leu-2 3-isopropylmalate dehydratase in Neurospora crassa

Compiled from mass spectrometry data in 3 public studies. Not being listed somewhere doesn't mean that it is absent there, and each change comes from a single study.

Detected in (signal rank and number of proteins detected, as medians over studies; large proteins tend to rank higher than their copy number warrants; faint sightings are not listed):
• mycelium: rank 130 of 3600 (1 study)
• cultured cells: rank 150 of 3200 (2 studies, 77 to 230)
• conidia: rank 160 of 3600 (1 study)